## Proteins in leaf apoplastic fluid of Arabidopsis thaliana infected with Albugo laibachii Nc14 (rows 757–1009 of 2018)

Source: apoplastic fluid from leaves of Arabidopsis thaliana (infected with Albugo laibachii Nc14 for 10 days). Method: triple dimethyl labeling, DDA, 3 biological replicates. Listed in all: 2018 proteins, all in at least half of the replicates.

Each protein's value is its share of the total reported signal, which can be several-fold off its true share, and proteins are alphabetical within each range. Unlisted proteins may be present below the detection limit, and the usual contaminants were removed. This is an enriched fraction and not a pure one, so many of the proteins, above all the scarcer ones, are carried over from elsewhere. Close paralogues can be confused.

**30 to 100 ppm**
gene or accession	accession	protein name	organism	known location
AAC1	P31167	ADP,ATP carrier protein 1, mitochondrial	Arabidopsis thaliana	mitochondrion
AAE3	Q9SMT7	Oxalate--CoA ligase	Arabidopsis thaliana	cytoplasm
ABCG36	Q9XIE2	ABC transporter G family member 36	Arabidopsis thaliana	cell membrane and Golgi
ACR11	Q9FZ47	ACT domain-containing protein ACR11	Arabidopsis thaliana	plastid and chloroplast
ACT7	P53492	Actin-7	Arabidopsis thaliana	cytoplasm and cytoskeleton
ADF3	Q9ZSK4	Actin-depolymerizing factor 3	Arabidopsis thaliana	cytoplasm and cytoskeleton
AER	Q39172	NADPH-dependent oxidoreductase 2-alkenal reductase	Arabidopsis thaliana	cytoplasm and nucleus
AIG2A	P54121	Protein AIG2 A	Arabidopsis thaliana	
AIP1-2	Q9LV35	Actin-interacting protein 1-2	Arabidopsis thaliana	
AKR2A	Q9SAR5	Ankyrin repeat domain-containing protein 2A	Arabidopsis thaliana	cytoplasm and nucleus
AKR4C8	O80944	Aldo-keto reductase family 4 member C8	Arabidopsis thaliana	
AKR4C9	Q0PGJ6	NADPH-dependent aldo-keto reductase, chloroplastic	Arabidopsis thaliana	plastid and chloroplast
ALATS	P36428	Alanine--tRNA ligase	Arabidopsis thaliana	mitochondrion and cytoplasm
AlNc14C106G6215	CCI47933.1	60S riboso	Albugo laibachii	
AlNc14C122G6699	CCI49799.1	ribosomal	Albugo laibachii	
AlNc14C150G7512	CCI45286.1	proliferat	Albugo laibachii	
AlNc14C160G7752	CCI48676.1	40S riboso	Albugo laibachii	
AlNc14C2G224	CCI47831.1	ribosomal pro	Albugo laibachii	
AlNc14C49G3880	CCI44314.1	40S riboso	Albugo laibachii	
AlNc14C4G639	CCI45372.1	60S ribosom	Albugo laibachii	
AlNc14C5G718	CCI41994.1	histone H2A	Albugo laibachii	
AOC4/AOC3	Q93ZC5	Allene oxide cyclase 4, chloroplastic	Arabidopsis thaliana	plastid and chloroplast
APF1	Q8VYV9	Aspartyl protease family protein 1	Arabidopsis thaliana	cell membrane
APXT	Q42593	L-ascorbate peroxidase T, chloroplastic	Arabidopsis thaliana	plastid and chloroplast
ARD2/ARD3	Q8GXE2	Acireductone dioxygenase 2	Arabidopsis thaliana	cytoplasm and nucleus
ARGAH2	Q9ZPF5	Arginase 2, chloroplastic/mitochondrial	Arabidopsis thaliana	mitochondrion and plastid
ASP1	P46643	Aspartate aminotransferase, mitochondrial	Arabidopsis thaliana	mitochondrion
At1g14210	F4HUG9	Ribonuclease T(2)	Arabidopsis thaliana	
At1g23190	O49299	Probable phosphoglucomutase, cytoplasmic 1	Arabidopsis thaliana	cytoplasm
At1g28580	Q9FXJ2	GDSL esterase/lipase At1g28580	Arabidopsis thaliana	secreted
At1g30700	Q9SA85	Berberine bridge enzyme-like 8	Arabidopsis thaliana	secreted and cell wall
At1g30730	Q9SA88	Berberine bridge enzyme-like 11	Arabidopsis thaliana	secreted and cell wall
At1g51805	F4IB63	Leucine-rich repeat protein kinase family protein	Arabidopsis thaliana	
At1g65900	Q94A98	At1g65900/F12P19_7	Arabidopsis thaliana	
At1g72230	Q9C7T2	At1g72230/T9N14_17	Arabidopsis thaliana	
At1g76020	A0JQ12	At1g76020	Arabidopsis thaliana	
At2g15320	Q9SHU4	Leucine-rich repeat (LRR) family protein	Arabidopsis thaliana	
At2g22230	Q9SIE3	(3R)-hydroxymyristoyl-[acyl-carrier-protein] dehydratase	Arabidopsis thaliana	
At2g23820	Q6DBH4	5-deoxynucleotidase	Arabidopsis thaliana	
At2g25950	A0A1P8AXX7	PITH domain protein (DUF1000)	Arabidopsis thaliana	
At2g29340	F4IKM1	Tropinone reductase homolog At2g29340	Arabidopsis thaliana	
At2g32240	F4ISU2	Early endosome antigen	Arabidopsis thaliana	
At2g34510	O64696	Uncharacterized protein At2g34510	Arabidopsis thaliana	
At2g35010	O64764	Thioredoxin O1, mitochondrial	Arabidopsis thaliana	mitochondrion
At2g35810	Q8VZP3	Ureidoglycolate hydrolase	Arabidopsis thaliana	
At2g47010	Q944A3	At2g47010/F14M4.16	Arabidopsis thaliana	
At3g05900	F4J9K9	Neurofilament protein-like protein	Arabidopsis thaliana	
At3g07460	Q8L7K5	Uncharacterized protein At3g07460	Arabidopsis thaliana	
At3g19010	Q9LJ65	2-oxoglutarate (2OG) and Fe(II)-dependent oxygenase superfamily protein	Arabidopsis thaliana	
At3g26450	Q9LIN0	Major latex protein, putative	Arabidopsis thaliana	
At3g26460	Q9LIM9	Major latex protein-like	Arabidopsis thaliana	
At3g28220	Q9LHA6	AT3g28220/T19D11_3	Arabidopsis thaliana	
At3g28760	Q84JW0	3-dehydroquinate synthase	Arabidopsis thaliana	
At3g54440	Q8RWQ2	Lactase	Arabidopsis thaliana	
At3g57050	P53780	Cystathionine beta-lyase, chloroplastic	Arabidopsis thaliana	plastid and chloroplast
At4g01130	Q9M153	GDSL esterase/lipase At4g01130	Arabidopsis thaliana	secreted
At4g01700	Q9ZSI6	At4g01700	Arabidopsis thaliana	
At4g14930	A0A1P8B4G8	5-nucleotidase	Arabidopsis thaliana	
At4g18810	Q8VYA4	At4g18810	Arabidopsis thaliana	
At4g18930	O04147	Cyclic phosphodiesterase	Arabidopsis thaliana	cytoplasm
At4g26910/At5g55070	Q8H107	Dihydrolipoyllysine-residue succinyltransferase component of 2-oxoglutarate dehydrogenase complex 2, mitochondrial	Arabidopsis thaliana	mitochondrion
At5g04885	Q0WNW0	Glycosyl hydrolase family protein	Arabidopsis thaliana	
At5g06060	Q9LHT0	Tropinone reductase homolog At5g06060	Arabidopsis thaliana	
At5g07360	F4K6N2	Amidase family protein	Arabidopsis thaliana	
At5g08670/At5g08690/At5g08680	P83483	ATP synthase subunit beta-1, mitochondrial	Arabidopsis thaliana	mitochondrion
At5g14450	Q9LY84	GDSL esterase/lipase At5g14450	Arabidopsis thaliana	secreted
At5g17530	A0A1P8BGJ0	Phosphoglucosamine mutase family protein	Arabidopsis thaliana	
At5g19230	Q8GUL8	Uncharacterized GPI-anchored protein At5g19230	Arabidopsis thaliana	cell membrane
At5g19510	Q9SCX3	Elongation factor 1-beta 2	Arabidopsis thaliana	
At5g21105	F4K6Z5	L-ascorbate oxidase	Arabidopsis thaliana	
At5g38900	Q9FMB1	FrnE protein-like	Arabidopsis thaliana	
At5g41970	F4K000	Metal-dependent protein hydrolase	Arabidopsis thaliana	
At5g53140	Q94AT1	Probable protein phosphatase 2C 76	Arabidopsis thaliana	
At5g55180	Q0V7P5	Glucan endo-1,3-beta-D-glucosidase	Arabidopsis thaliana	
At5g56890	F4K946	Protein kinase superfamily protein	Arabidopsis thaliana	
At5g58480	Q9FGH4	Glucan endo-1,3-beta-glucosidase 9	Arabidopsis thaliana	secreted and cell wall
At5g61820	Q8VZ21	Stress up-regulated Nod 19 protein	Arabidopsis thaliana	
At5g64380	Q9FMF1	D-fructose-1,6-bisphosphate 1-phosphohydrolase	Arabidopsis thaliana	
At5g66090	Q9FKX3	Cell wall integrity/stress response component	Arabidopsis thaliana	
BAM5	P25853	Beta-amylase 5	Arabidopsis thaliana	cytoplasm
BGAL9	Q9SCV3	Beta-galactosidase 9	Arabidopsis thaliana	secreted and extracellular space
BGLU40	Q9FZE0	Beta-glucosidase 40	Arabidopsis thaliana	
BSL1	Q8L7U5	Serine/threonine-protein phosphatase BSL1	Arabidopsis thaliana	nucleus
BSL3/BSL2	Q9SHS7	Serine/threonine-protein phosphatase BSL3	Arabidopsis thaliana	nucleus
BTF3	Q9SMW7	Basic transcription factor 3	Arabidopsis thaliana	
CAM4/CAM1	P0DH96	Calmodulin-4	Arabidopsis thaliana	
CCA17993	CCA17993		Albugo laibachii	
CCI10141.1	CCI10141.1	unnamed protein product	Albugo laibachii	
CCI10363.1	CCI10363.1	unnamed protein product	Albugo laibachii	
CCI10902.1	CCI10902.1	unnamed protein product	Albugo laibachii	
CCI11048.1	CCI11048.1	unnamed protein product	Albugo laibachii	
CCI39538.1	CCI39538.1	unnamed protein product	Albugo laibachii	
CCI39648.1	CCI39648.1	unnamed protein product	Albugo laibachii	
CCI39707.1	CCI39707.1	unnamed protein product	Albugo laibachii	
CCI40463.1	CCI40463.1	unnamed protein product	Albugo laibachii	
CCI41043.1	CCI41043.1	unnamed protein product	Albugo laibachii	
CCI41093.1	CCI41093.1	unnamed protein product	Albugo laibachii	
CCI42043.1	CCI42043.1	unnamed protein product	Albugo laibachii	
CCI42077.1	CCI42077.1	unnamed protein product	Albugo laibachii	
CCI42480.1	CCI42480.1	unnamed protein product	Albugo laibachii	
CCI42877.1	CCI42877.1	unnamed protein product	Albugo laibachii	
CCI43086.1	CCI43086.1	unnamed protein product	Albugo laibachii	
CCI44069.1	CCI44069.1	unnamed protein product	Albugo laibachii	
CCI44157.1	CCI44157.1	unnamed protein product	Albugo laibachii	
CCI44491.1	CCI44491.1	unnamed protein product	Albugo laibachii	
CCI46204.1	CCI46204.1	unnamed protein product	Albugo laibachii	
CCI47925.1	CCI47925.1	unnamed protein product	Albugo laibachii	
CCI48459.1	CCI48459.1	unnamed protein product	Albugo laibachii	
CCI48599.1	CCI48599.1	unnamed protein product	Albugo laibachii	
CCI48665.1	CCI48665.1	unnamed protein product	Albugo laibachii	
CCI49436.1	CCI49436.1	unnamed protein product	Albugo laibachii	
CCI49829.1	CCI49829.1	unnamed protein product	Albugo laibachii	
CHC2/CHC1	Q0WLB5	Clathrin heavy chain 2	Arabidopsis thaliana	cytoplasmic vesicle membrane and membrane
CHI1	P41088	Chalcone--flavanone isomerase 1	Arabidopsis thaliana	
CLPX1/CLPX3	Q9FK07	CLP protease regulatory subunit CLPX1, mitochondrial	Arabidopsis thaliana	mitochondrion
COR15B	Q9SIN5	Protein COLD-REGULATED 15B, chloroplastic	Arabidopsis thaliana	plastid and chloroplast
CP29B	Q9ZUU4	RNA-binding protein CP29B, chloroplastic	Arabidopsis thaliana	plastid and chloroplast
CPN10	P34893	10 kDa chaperonin, mitochondrial	Arabidopsis thaliana	mitochondrion
CYCLASE2	Q94JT5	Cyclase-like protein 2	Arabidopsis thaliana	secreted and extracellular space
CYFBP	Q9MA79	Fructose-1,6-bisphosphatase, cytosolic	Arabidopsis thaliana	cytoplasm and nucleus
CYP19-3	Q38867	Peptidyl-prolyl cis-trans isomerase CYP19-3	Arabidopsis thaliana	cytoplasm
CYSD2	Q9SXS7	Bifunctional L-3-cyanoalanine synthase/cysteine synthase D2	Arabidopsis thaliana	cytoplasm
CYTC-2	Q9T0G2	Cytochrome c-2	Arabidopsis thaliana	mitochondrion
DAAT	Q8L493	D-amino-acid transaminase, chloroplastic	Arabidopsis thaliana	plastid and chloroplast
DCD	F4HYF3	Bifunctional D-cysteine desulfhydrase/1-aminocyclopropane-1-carboxylate deaminase, mitochondrial	Arabidopsis thaliana	mitochondrion
DDI1	Q1EBV4	Protein DNA-DAMAGE INDUCIBLE 1	Arabidopsis thaliana	cytoplasm and cytosol
ELF5A-2	Q93VP3	Eukaryotic translation initiation factor 5A-2	Arabidopsis thaliana	cytoplasm and nucleus
EMB2369	Q9XEA0	Leucine--tRNA ligase, chloroplastic/mitochondrial	Arabidopsis thaliana	plastid and chloroplast
ENODL1	Q9FN39	Early nodulin-like protein 1	Arabidopsis thaliana	cell membrane
ENODL14	Q9SK27	Early nodulin-like protein 14	Arabidopsis thaliana	cell membrane
ENODL15	Q9SZ51	Early nodulin-like protein 15	Arabidopsis thaliana	cell membrane
F12A4.4	A0A1P8AVY5	Alpha/beta-Hydrolases superfamily protein	Arabidopsis thaliana	
F13I12.50	Q9SD73	Beta-glucosidase	Arabidopsis thaliana	
F16G20.200	O81746	Pectin lyase-like superfamily protein	Arabidopsis thaliana	
F18O22_50	Q8VZB5	Rubisco methyltransferase family protein	Arabidopsis thaliana	
F21O3.18	A0A1I9LNZ1	DUF538 family protein	Arabidopsis thaliana	
F21O3.3	Q9SRT4	Glucan endo-1,3-beta-D-glucosidase	Arabidopsis thaliana	
F24D7.19	Q9CAC8	At1g63610	Arabidopsis thaliana	
F2A19.140	Q9M314	AT3g61540/F2A19_140	Arabidopsis thaliana	
F7H2.16	Q9LMQ2	Chlorophyll a-b binding protein, chloroplastic	Arabidopsis thaliana	
FAB2	O22832	Stearoyl-[acyl-carrier-protein] 9-desaturase 7, chloroplastic	Arabidopsis thaliana	plastid and chloroplast
FKBP16-4	Q9SR70	Peptidyl-prolyl cis-trans isomerase FKBP16-4, chloroplastic	Arabidopsis thaliana	plastid and chloroplast
GDPD5	Q9C907	Glycerophosphodiester phosphodiesterase GDPD5	Arabidopsis thaliana	secreted and cell wall
GLP10	Q9M263	Germin-like protein subfamily 2 member 4	Arabidopsis thaliana	secreted and extracellular space
GLU2	Q9T0P4	Ferredoxin-dependent glutamate synthase 2, chloroplastic	Arabidopsis thaliana	plastid and chloroplast
GLYK	Q944I4	D-glycerate 3-kinase, chloroplastic	Arabidopsis thaliana	plastid and chloroplast
GLYR1	Q9LSV0	Glyoxylate/succinic semialdehyde reductase 1	Arabidopsis thaliana	cytoplasm and cytosol
GPX1/GPX7	P52032	Phospholipid hydroperoxide glutathione peroxidase 1, chloroplastic	Arabidopsis thaliana	plastid and chloroplast
GRF3	P42644	14-3-3-like protein GF14 psi	Arabidopsis thaliana	cytoplasm and nucleus
GRF6	P48349	14-3-3-like protein G-BOX factor 14 lambda	Arabidopsis thaliana	nucleus and cell membrane
GRF7	Q96300	14-3-3-like protein GF14 nu	Arabidopsis thaliana	nucleus and cytoplasm
GRF9	Q96299	14-3-3-like protein GF14 mu	Arabidopsis thaliana	nucleus and cytoplasm
GSH1	P46309	Glutamate--cysteine ligase, chloroplastic	Arabidopsis thaliana	plastid and chloroplast
GSTU27	Q9LZG7	Glutathione S-transferase U27	Arabidopsis thaliana	cytoplasm and cytosol
HINT	A0A1P8AVM2	HISTIDINE TRIAD NUCLEOTIDE-BINDING 2	Arabidopsis thaliana	
HOL1	Q0WP12	Thiocyanate methyltransferase 1	Arabidopsis thaliana	
HS1	Q9LUV2	Stress-response A/B barrel domain-containing protein HS1	Arabidopsis thaliana	
HSBP	Q8GW48	Heat shock factor-binding protein	Arabidopsis thaliana	nucleus and cytoplasm
HSP70-4	Q9LHA8	Heat shock 70 kDa protein 4	Arabidopsis thaliana	cytoplasm and cytosol
HSP90-5	Q9SIF2	Heat shock protein 90-5, chloroplastic	Arabidopsis thaliana	plastid and chloroplast
IMPL1	Q94F00	Phosphatase IMPL1, chloroplastic	Arabidopsis thaliana	plastid and chloroplast
IPP1	Q38929	Isopentenyl-diphosphate Delta-isomerase I, chloroplastic	Arabidopsis thaliana	plastid and chloroplast
IVD	Q9SWG0	Isovaleryl-CoA dehydrogenase, mitochondrial	Arabidopsis thaliana	mitochondrion
Lhb1B1	Q39142	Chlorophyll a-b binding protein, chloroplastic	Arabidopsis thaliana	
LHCB2.1/LHCB2.2/LHCB2.4	Q9SHR7	Chlorophyll a-b binding protein 2.1, chloroplastic	Arabidopsis thaliana	plastid and chloroplast
LHCB5	Q9XF89	Chlorophyll a-b binding protein CP26, chloroplastic	Arabidopsis thaliana	plastid and chloroplast
MBD10	Q9XI36	Methyl-CpG-binding domain-containing protein 10	Arabidopsis thaliana	nucleus
MDH2	P57106	Malate dehydrogenase 2, cytoplasmic	Arabidopsis thaliana	cytoplasm
MNS3	Q93Y37	Mannosyl-oligosaccharide 1,2-alpha-mannosidase MNS3	Arabidopsis thaliana	Golgi
NAD-ME1	Q9SIU0	NAD-dependent malic enzyme 1, mitochondrial	Arabidopsis thaliana	mitochondrion
NDPK3	O49203	Nucleoside diphosphate kinase III, chloroplastic/mitochondrial	Arabidopsis thaliana	plastid and chloroplast
NIA2	P11035	Nitrate reductase [NADH] 2	Arabidopsis thaliana	
NMT1	Q9LTR9	Glycylpeptide N-tetradecanoyltransferase 1	Arabidopsis thaliana	cytoplasm
NSP5	Q93XW5	Thiohydroximate-O-sulfate sulfur/sulfate-lyase (nitrile-forming) NSP5	Arabidopsis thaliana	
NTF2A	Q9FZK4	Nuclear transport factor 2A	Arabidopsis thaliana	cytoplasm and nucleus
NTRC	O22229	NADPH-dependent thioredoxin reductase 3	Arabidopsis thaliana	plastid and chloroplast
NUDT26	Q9CAF2	Nudix hydrolase 26, chloroplastic	Arabidopsis thaliana	plastid and chloroplast
PAE8	Q6DBP4	Pectin acetylesterase 8	Arabidopsis thaliana	secreted and cell wall
PATL4	Q94C59	Patellin-4	Arabidopsis thaliana	membrane and cytoplasm
PBP1	O04314	PYK10-binding protein 1	Arabidopsis thaliana	cytoplasm
PCK1	Q9T074	Phosphoenolpyruvate carboxykinase (ATP) 1	Arabidopsis thaliana	cytoplasm
PDC2	Q9FFT4	Pyruvate decarboxylase 2	Arabidopsis thaliana	
PDIL1-4	Q9FF55	Protein disulfide isomerase-like 1-4	Arabidopsis thaliana	endoplasmic reticulum and Golgi
PDIL2-1	O22263	Protein disulfide-isomerase like 2-1	Arabidopsis thaliana	endoplasmic reticulum
PED1	Q56WD9	3-ketoacyl-CoA thiolase 2, peroxisomal	Arabidopsis thaliana	peroxisome and glyoxysome
PER4	Q9LE15	Peroxidase 4	Arabidopsis thaliana	secreted
PER59	Q39034	Peroxidase 59	Arabidopsis thaliana	secreted
PER62	Q9FKA4	Peroxidase 62	Arabidopsis thaliana	secreted
petA	P56771	Cytochrome f	Arabidopsis thaliana	plastid and chloroplast
PETJ	Q93VA3	Cytochrome c6, chloroplastic	Arabidopsis thaliana	plastid and chloroplast
PETs	Q9SZD6	Polyprotein of EF-Ts, chloroplastic	Arabidopsis thaliana	plastid and chloroplast
PGD2	Q9FWA3	6-phosphogluconate dehydrogenase, decarboxylating 2	Arabidopsis thaliana	cytoplasm and cytosol
PGM1	O04499	2,3-bisphosphoglycerate-independent phosphoglycerate mutase 1	Arabidopsis thaliana	cytoplasm
PHS2	Q9SD76	Alpha-glucan phosphorylase 2, cytosolic	Arabidopsis thaliana	cytoplasm
PPC3-1.2	Q9SIU8	Probable protein phosphatase 2C 20	Arabidopsis thaliana	
PPD1	O23403	PsbP domain-containing protein 1, chloroplastic	Arabidopsis thaliana	plastid and chloroplast
PPD4	O49292	PsbP domain-containing protein 4, chloroplastic	Arabidopsis thaliana	plastid and chloroplast
PPD6	Q9LXX5	PsbP domain-containing protein 6, chloroplastic	Arabidopsis thaliana	plastid and chloroplast
PRF3/PRF5	Q9FE63	Profilin-3	Arabidopsis thaliana	cytoplasm and cytoskeleton
PSAF	Q9SHE8	Photosystem I reaction center subunit III, chloroplastic	Arabidopsis thaliana	plastid and chloroplast
PSAH1/PSAH2	Q9SUI7	Photosystem I reaction center subunit VI-1, chloroplastic	Arabidopsis thaliana	plastid and chloroplast
psbC	P56778	Photosystem II CP43 reaction center protein	Arabidopsis thaliana	plastid and chloroplast
PU1	Q8GTR4	Pullulanase 1, chloroplastic	Arabidopsis thaliana	plastid and chloroplast
QCT	Q84WV9	Glutaminyl-peptide cyclotransferase	Arabidopsis thaliana	endoplasmic reticulum
RABC1/RABC2A	O23657	Ras-related protein RABC1	Arabidopsis thaliana	cell membrane
RABG3F/RABG3E	Q9LS94	Ras-related protein RABG3f	Arabidopsis thaliana	endosome membrane and vacuole
RCCR	Q8LDU4	Red chlorophyll catabolite reductase, chloroplastic	Arabidopsis thaliana	plastid and chloroplast
RD22	Q08298	BURP domain protein RD22	Arabidopsis thaliana	
RGGC	Q9LVT8	RGG repeats nuclear RNA binding protein C	Arabidopsis thaliana	nucleus and cytoplasm
RNS2	P42814	Ribonuclease 2	Arabidopsis thaliana	
RPL1	Q9LY66	Large ribosomal subunit protein uL1c	Arabidopsis thaliana	plastid and chloroplast
RPL11B/RPL11A	P42794	Large ribosomal subunit protein uL5y/uL5x/uL5w	Arabidopsis thaliana	nucleus and cytoplasm
RPL18AB	P51418	Large ribosomal subunit protein eL20y	Arabidopsis thaliana	
RPL18C	Q940B0	Large ribosomal subunit protein eL18x	Arabidopsis thaliana	
RPL26A	P51414	Large ribosomal subunit protein uL24z	Arabidopsis thaliana	
RPL27AB/RPL27AC	Q9LR33	Large ribosomal subunit protein uL15y	Arabidopsis thaliana	
RPL4D	P49691	Large ribosomal subunit protein uL4y	Arabidopsis thaliana	
RPL6B/RPL6C	Q9C9C6	Large ribosomal subunit protein eL6y	Arabidopsis thaliana	
RPL7AB/RPL7AA	Q9LZH9	Large ribosomal subunit protein eL8y	Arabidopsis thaliana	
RPL8C	Q42064	Large ribosomal subunit protein uL2x	Arabidopsis thaliana	
RPL9B	P49209	Large ribosomal subunit protein uL6z/uL6y	Arabidopsis thaliana	
RPP2A	P51407	Large ribosomal subunit protein P2z	Arabidopsis thaliana	
RPS10A/RPS10C	Q9SW09	Small ribosomal subunit protein eS10z	Arabidopsis thaliana	cytoplasm
RPT3	Q9SEI4	26S proteasome regulatory subunit 6B homolog	Arabidopsis thaliana	cytoplasm and nucleus
SBT2.1	Q9SA75	Subtilisin-like protease SBT2.1	Arabidopsis thaliana	secreted
SBT2.3	Q9FI12	Subtilisin-like protease SBT2.3	Arabidopsis thaliana	secreted
SBT3.13	Q8GUK4	Subtilisin-like protease SBT3.13	Arabidopsis thaliana	secreted
SCPL24	Q9M099	Serine carboxypeptidase 24	Arabidopsis thaliana	secreted and extracellular space
SCPL29	Q949Q7	Serine carboxypeptidase-like 29	Arabidopsis thaliana	secreted
SD17	Q39086	Receptor-like serine/threonine-protein kinase SD1-7	Arabidopsis thaliana	cell membrane
SECA1	Q9SYI0	Protein translocase subunit SECA1, chloroplastic	Arabidopsis thaliana	plastid and chloroplast
SOQ1	Q8VZ10	Protein SUPPRESSOR OF QUENCHING 1, chloroplastic	Arabidopsis thaliana	plastid and chloroplast
SPDSYN2	O48661	Spermidine synthase 2	Arabidopsis thaliana	
SRF7	Q9LUL4	Protein STRUBBELIG-RECEPTOR FAMILY 7	Arabidopsis thaliana	membrane
SUS1	P49040	Sucrose synthase 1	Arabidopsis thaliana	
T19K24.17	O48588	Molybdenum cofactor sulfurase family protein	Arabidopsis thaliana	
T22E16.90	Q9M2T6	Glucan endo-1,3-beta-D-glucosidase	Arabidopsis thaliana	
T24H18_110	Q9LXU5	Leucine-rich repeat (LRR) family protein	Arabidopsis thaliana	
T31P16_150	Q9LX13	(3R)-hydroxymyristoyl-[acyl-carrier-protein] dehydratase	Arabidopsis thaliana	
TFCA	O04350	Tubulin-folding cofactor A	Arabidopsis thaliana	
THIC	O82392	Phosphomethylpyrimidine synthase, chloroplastic	Arabidopsis thaliana	plastid and chloroplast
TL20.3	Q8H1Q1	Thylakoid lumenal protein TL20.3, chloroplastic	Arabidopsis thaliana	plastid and chloroplast
TMK3	Q9SIT1	Receptor-like kinase TMK3	Arabidopsis thaliana	membrane
TOPP2	P48482	Serine/threonine-protein phosphatase PP1 isozyme 2	Arabidopsis thaliana	nucleus and cytoplasm
UGD2	Q9LIA8	UDP-glucose 6-dehydrogenase 2	Arabidopsis thaliana	
UGT75B1	Q9LR44	UDP-glycosyltransferase 75B1	Arabidopsis thaliana	cytoplasm and perinuclear region
VLN4	O65570	Villin-4	Arabidopsis thaliana	cytoplasm and cytoskeleton
WIN1	Q9M8M7	Acetylornithine aminotransferase, chloroplastic/mitochondrial	Arabidopsis thaliana	plastid and chloroplast
XCP2	Q9LM66	Cysteine protease XCP2	Arabidopsis thaliana	vacuole and cell membrane
XYN1	A0A1P8AWH8	Endo-1,4-beta-xylanase 1	Arabidopsis thaliana	secreted and cell wall
XYN4	Q680B7	Endo-1,4-beta-xylanase 4	Arabidopsis thaliana	
YCF54	Q9LVM3	Protein YCF54, chloroplastic	Arabidopsis thaliana	plastid and chloroplast
YchF1	Q9SA73	Obg-like ATPase 1	Arabidopsis thaliana	cytoplasm and cytosol